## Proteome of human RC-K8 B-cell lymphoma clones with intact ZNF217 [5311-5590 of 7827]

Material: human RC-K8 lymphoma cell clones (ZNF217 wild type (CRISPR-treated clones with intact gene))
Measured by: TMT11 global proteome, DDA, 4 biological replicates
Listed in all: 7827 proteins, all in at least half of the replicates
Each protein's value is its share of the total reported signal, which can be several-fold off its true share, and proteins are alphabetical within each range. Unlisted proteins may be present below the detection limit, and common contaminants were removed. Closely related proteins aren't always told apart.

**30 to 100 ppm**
ANAPC10, Anaphase-promoting complex subunit 10
ARMCX3, Armadillo repeat-containing X-linked protein 3
ASXL1, Polycomb group protein ASXL1
ATN1, Atrophin-1
B3GNT2, N-acetyllactosaminide beta-1,3-N-acetylglucosaminyltransferase 2
BTN2A1, Butyrophilin subfamily 2 member A1
C19orf25, UPF0449 protein C19orf25
C1orf174, UPF0688 protein C1orf174
CARNMT1, Carnosine N-methyltransferase
CDYL2, Chromodomain Y-like protein 2
CLP1, Polyribonucleotide 5'-hydroxyl-kinase Clp1
EEF1AKMT4/EEF1AKMT4-ECE2, EEF1A lysine methyltransferase 4
ELOF1, Transcription elongation factor 1 homolog
EMC10, ER membrane protein complex subunit 10
ENOSF1, Mitochondrial enolase superfamily member 1
FBXO42, F-box only protein 42
GPD1, Glycerol-3-phosphate dehydrogenase [NAD(+)], cytoplasmic
INO80B, INO80 complex subunit B
IP6K1, Inositol hexakisphosphate kinase 1
ISG20, Interferon-stimulated gene 20 kDa protein
LIPA, Lysosomal acid lipase/cholesteryl ester hydrolase
LRCH1, Leucine-rich repeat and calponin homology domain-containing protein 1
MAFG, Transcription factor MafG
MRPS33, Small ribosomal subunit protein mS33
NARS
PARP16, Protein mono-ADP-ribosyltransferase PARP16
POLR3H, DNA-directed RNA polymerase III subunit RPC8
PSMG1, Proteasome assembly chaperone 1
RER1, Protein RER1
RMND1, Required for meiotic nuclear division protein 1 homolog
SF3B4, Splicing factor 3B subunit 4
SMG9, Nonsense-mediated mRNA decay factor SMG9
SNAPC3, snRNA-activating protein complex subunit 3
SPIN1, Spindlin-1
SUMO1, Small ubiquitin-related modifier 1
TMPPE, Transmembrane protein with metallophosphoesterase domain
TOP3B, DNA topoisomerase 3-beta-1
TOPORS, E3 ubiquitin-protein ligase Topors
TRAF3, TNF receptor-associated factor 3
VEZF1, Vascular endothelial zinc finger 1
VPS37C, Vacuolar protein sorting-associated protein 37C
ZBTB17, Zinc finger and BTB domain-containing protein 17

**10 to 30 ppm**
ABAT, 4-aminobutyrate aminotransferase, mitochondrial
ABCB10, ATP-binding cassette sub-family B member 10, mitochondrial
ADCY3, Adenylate cyclase type 3
AGO3, Protein argonaute-3
AIRIM, AFG2-interacting ribosome maturation factor
ALKBH1, Nucleic acid dioxygenase ALKBH1
ALKBH6, Probable RNA/DNA demethylase ALKBH6
ALKBH8, tRNA (carboxymethyluridine(34)-5-O)-methyltransferase ALKBH8
ANKRD33B, Ankyrin repeat domain-containing protein 33B
AP3S2/ARPIN, AP-3 complex subunit sigma-2
APAF1, Apoptotic protease-activating factor 1
ARG2, Arginase-2, mitochondrial
ARHGAP12, Rho GTPase-activating protein 12
ARK2N, Protein ARK2N
ARL6, ADP-ribosylation factor-like protein 6
ASPM, Abnormal spindle-like microcephaly-associated protein
ATF6, Cyclic AMP-dependent transcription factor ATF-6 alpha
ATG13, Autophagy-related protein 13
ATP6V1G1, V-type proton ATPase subunit G 1
ATP7A, Copper-transporting ATPase 1
BDH2, Dehydrogenase/reductase SDR family member 6
BORCS7, BLOC-1-related complex subunit 7
BST2, Bone marrow stromal antigen 2
C14orf119, Uncharacterized protein C14orf119
C18orf21, UPF0711 protein C18orf21
C1orf122, Uncharacterized protein C1orf122
C2CD2L, Phospholipid transfer protein C2CD2L
C2CD3, C2 domain-containing protein 3
C5orf24, UPF0461 protein C5orf24
CANT1, Soluble calcium-activated nucleotidase 1
CASKIN2, Caskin-2
CASP10, Caspase-10
CCDC28A, Coiled-coil domain-containing protein 28A
CCDC71L, Coiled-coil domain-containing protein 71L
CD320, CD320 antigen
CDC37L1, Hsp90 co-chaperone Cdc37-like 1
CEACAM1, Cell adhesion molecule CEACAM1
CHLSN, Protein cholesin
CIC, Protein capicua homolog
CLASRP, CLK4-associating serine/arginine rich protein
CLCN3, H(+)/Cl(-) exchange transporter 3
CLCN7, H(+)/Cl(-) exchange transporter 7
CLK4, Dual specificity protein kinase CLK4
CNOT8, CCR4-NOT transcription complex subunit 8
CNTROB, Centrobin
COA3, Cytochrome c oxidase assembly factor 3 homolog, mitochondrial
COMMD5, COMM domain-containing protein 5
CRACD, Capping protein-inhibiting regulator of actin dynamics
CSTB, Cystatin-B
CYP20A1, Cytochrome P450 20A1
DAB2IP, Disabled homolog 2-interacting protein
DCTN5, Dynactin subunit 5
DECR2, Peroxisomal 2,4-dienoyl-CoA reductase [(3E)-enoyl-CoA-producing]
DERL1, Derlin-1
DFFB, DNA fragmentation factor subunit beta
DGUOK, Deoxyguanosine kinase, mitochondrial
DMWD, Dystrophia myotonica WD repeat-containing protein
DNAJC16, DnaJ homolog subfamily C member 16
DOP1A, Protein DOP1A
DPH3, Diphthamide biosynthesis protein 3
DYNLT1, Dynein light chain Tctex-type 1
EFCAB14, EF-hand calcium-binding domain-containing protein 14
ETAA1, Ewing's tumor-associated antigen 1
ETHE1, Persulfide dioxygenase ETHE1, mitochondrial
FAM210A, Protein FAM210A
FAM32A, Protein FAM32A
FAM3A, Protein FAM3A
FAM83D, Protein FAM83D
FBXO3, F-box only protein 3
FBXO4, F-box only protein 4
FER, Tyrosine-protein kinase Fer
FGD3, FYVE, RhoGEF and PH domain-containing protein 3
FIBP, Acidic fibroblast growth factor intracellular-binding protein
FIG4, Polyphosphoinositide phosphatase
FIS1, Mitochondrial fission 1 protein
FKBP7, Peptidyl-prolyl cis-trans isomerase FKBP7
FMO4, Dimethylaniline monooxygenase [N-oxide-forming] 4
FOXJ3, Forkhead box protein J3
GALNT6, Polypeptide N-acetylgalactosaminyltransferase 6
GDE1, Glycerophosphodiester phosphodiesterase 1
GHITM, Growth hormone-inducible transmembrane protein
GLCE, D-glucuronyl C5-epimerase
GNE, Bifunctional UDP-N-acetylglucosamine 2-epimerase/N-acetylmannosamine kinase
GOLGA7, Golgin subfamily A member 7
GPATCH2L, G patch domain-containing protein 2-like
GTPBP2, GTP-binding protein 2
HDAC10, Polyamine deacetylase HDAC10
HDAC3, Histone deacetylase 3
HMOX1, Heme oxygenase 1
HROB, Homologous recombination OB-fold protein
HSPBAP1, HSPB1-associated protein 1
ICAM5, Intercellular adhesion molecule 5
IDNK, Probable gluconokinase
IFIT2, Interferon-induced protein with tetratricopeptide repeats 2
IFT22, Intraflagellar transport protein 22 homolog
IFT57, Intraflagellar transport protein 57 homolog
IGSF8, Immunoglobulin superfamily member 8
IL2RG, Cytokine receptor common subunit gamma
INIP, SOSS complex subunit C
INPP4B, Inositol polyphosphate 4-phosphatase type II
JAKMIP1, Janus kinase and microtubule-interacting protein 1
JAM2, Junctional adhesion molecule B
JMY, Junction-mediating and -regulatory protein
KIAA0586, Protein TALPID3
KIFAP3, Kinesin-associated protein 3
KLHL11, Kelch-like protein 11
KLHL7, Kelch-like protein 7
LAMP2, Lysosome-associated membrane glycoprotein 2
LETM2, LETM1 domain-containing protein LETM2, mitochondrial
LGALSL, Galectin-related protein
LILRB1, Leukocyte immunoglobulin-like receptor subfamily B member 1
LIX1L, LIX1-like protein
LMBRD2, G-protein coupled receptor-associated protein LMBRD2
LRP8, Low-density lipoprotein receptor-related protein 8
LSR, Lipolysis-stimulated lipoprotein receptor
LYRM2, LYR motif-containing protein 2
MAN1B1, Endoplasmic reticulum mannosyl-oligosaccharide 1,2-alpha-mannosidase
MAPK3, Mitogen-activated protein kinase 3
MAPK8IP3, C-Jun-amino-terminal kinase-interacting protein 3
MAST4, Microtubule-associated serine/threonine-protein kinase 4
MCOLN2, Mucolipin-2
MCUB, Calcium uniporter regulatory subunit MCUb, mitochondrial
MECR, Enoyl-[acyl-carrier-protein] reductase, mitochondrial
MED21, Mediator of RNA polymerase II transcription subunit 21
MED7, Mediator of RNA polymerase II transcription subunit 7
MEN1, Menin
MEX3C, RNA-binding E3 ubiquitin-protein ligase MEX3C
MLXIP, MLX-interacting protein
MRPL33, Large ribosomal subunit protein bL33m
MRPL42, Large ribosomal subunit protein mL42
MRPL52, Large ribosomal subunit protein mL52
MRPL53, Large ribosomal subunit protein mL53
MSRB2, Methionine-R-sulfoxide reductase B2, mitochondrial
MT-ATP8, ATP synthase F(0) complex subunit 8
MTERF4, Transcription termination factor 4, mitochondrial
MTFR2, Mitochondrial fission regulator 2
MTHFSD, Methenyltetrahydrofolate synthase domain-containing protein
MYSM1, Deubiquitinase MYSM1
NDFIP1, NEDD4 family-interacting protein 1
NET1, Neuroepithelial cell-transforming gene 1 protein
NKIRAS2, NF-kappa-B inhibitor-interacting Ras-like protein 2
NUDT3, Diphosphoinositol polyphosphate phosphohydrolase 1
OVCA2, Esterase OVCA2
PACSIN3, Protein kinase C and casein kinase substrate in neurons protein 3
PARP12, Protein mono-ADP-ribosyltransferase PARP12
PDCD7, Programmed cell death protein 7
PDCL, Phosducin-like protein
PDLIM2, PDZ and LIM domain protein 2
PEX11B, Peroxisomal membrane protein 11B
PHF12, PHD finger protein 12
PHF21A, PHD finger protein 21A
PIAS1, E3 SUMO-protein ligase PIAS1
PIGG, GPI ethanolamine phosphate transferase 2, catalytic subunit
PLA2G6, 85/88 kDa calcium-independent phospholipase A2
POC1B, POC1 centriolar protein homolog B
POFUT2, GDP-fucose protein O-fucosyltransferase 2
POT1, Protection of telomeres protein 1
POTEE/POTEF/POTEI/…, POTE ankyrin domain family member E
PPP2R5C, Serine/threonine-protein phosphatase 2A 56 kDa regulatory subunit gamma isoform
PRKD3, Serine/threonine-protein kinase D3
PTP4A3, Protein tyrosine phosphatase type IVA 3
PYROXD1, Pyridine nucleotide-disulfide oxidoreductase domain-containing protein 1
QDPR, Dihydropteridine reductase
R3HDM2, R3H domain-containing protein 2
RAB39A, Ras-related protein Rab-39A
RABGGTB, Geranylgeranyl transferase type-2 subunit beta
RAD9A, Cell cycle checkpoint control protein RAD9A
RBM23, Probable RNA-binding protein 23
RBM7, RNA-binding protein 7
RCHY1, RING finger and CHY zinc finger domain-containing protein 1
RETREG3, Reticulophagy regulator 3
REXO2, Oligoribonuclease, mitochondrial
RLIM, E3 ubiquitin-protein ligase RLIM
RNF115, E3 ubiquitin-protein ligase RNF115
RPL39P5/RPL39, Putative ribosomal protein eL39-like 5
RRAGC, Ras-related GTP-binding protein C
RTTN, Rotatin
RWDD2B, RWD domain-containing protein 2B
RWDD4, RWD domain-containing protein 4
S100A4, Protein S100-A4
SAMSN1, SAM domain-containing protein SAMSN-1
SCRN3, Secernin-3
SDC4, Syndecan-4
SETD1B, Histone-lysine N-methyltransferase SETD1B
SH3BP2, SH3 domain-binding protein 2
SHPRH, E3 ubiquitin-protein ligase SHPRH
SLAMF1, Signaling lymphocytic activation molecule
SLC25A10, Mitochondrial dicarboxylate carrier
SLC38A2, Sodium-coupled neutral amino acid symporter 2
SNAPC5, snRNA-activating protein complex subunit 5
SNRPF, Small nuclear ribonucleoprotein F
SNX13, Sorting nexin-13
SNX27, Sorting nexin-27
SPATA2, Spermatogenesis-associated protein 2
SPINK2, Serine protease inhibitor Kazal-type 2
ST7, Suppressor of tumorigenicity 7 protein
STX10, Syntaxin-10
STX6, Syntaxin-6
SUMF2, Inactive C-alpha-formylglycine-generating enzyme 2
SZRD1, SUZ RNA-binding domain-containing
TAF9B, Transcription initiation factor TFIID subunit 9B
TBC1D22A, TBC1 domain family member 22A
TBC1D9B, TBC1 domain family member 9B
TDG, G/T mismatch-specific thymine DNA glycosylase
TEPSIN, AP-4 complex accessory subunit Tepsin
THTPA, Thiamine-triphosphatase
TIMM22, Mitochondrial import inner membrane translocase subunit Tim22
TINF2, TERF1-interacting nuclear factor 2
TMEM106B, Transmembrane protein 106B
TMEM192, Transmembrane protein 192
TMUB1, Transmembrane and ubiquitin-like domain-containing protein 1
TNKS, Poly [ADP-ribose] polymerase tankyrase-1
TPST1, Protein-tyrosine sulfotransferase 1
TRAF5, TNF receptor-associated factor 5
TRAPPC6A, Trafficking protein particle complex subunit 6A
TSPAN14, Tetraspanin-14
TSPYL4, Testis-specific Y-encoded-like protein 4
UBAC2, Ubiquitin-associated domain-containing protein 2
UBE2S, Ubiquitin-conjugating enzyme E2 S
UBR3, E3 ubiquitin-protein ligase UBR3
UFSP2, Ufm1-specific protease 2
USF2, Upstream stimulatory factor 2
UTY, Histone demethylase UTY
VAMP2, Vesicle-associated membrane protein 2
VMA22, Vacuolar ATPase assembly protein VMA22
VPS26C, Vacuolar protein sorting-associated protein 26C
WDR19, WD repeat-containing protein 19
WDR24, GATOR2 complex protein WDR24
XPO6, Exportin-6
YAF2, YY1-associated factor 2
YBEY, Endoribonuclease YbeY
YJU2B, Probable splicing factor YJU2B
ZBTB14, Zinc finger and BTB domain-containing protein 14
ZFP62, Zinc finger protein 62 homolog
ZHX1, Zinc fingers and homeoboxes protein 1
ZNF407, Zinc finger protein 407
ZNF518A, Zinc finger protein 518A
ZSCAN29, Zinc finger and SCAN domain-containing protein 29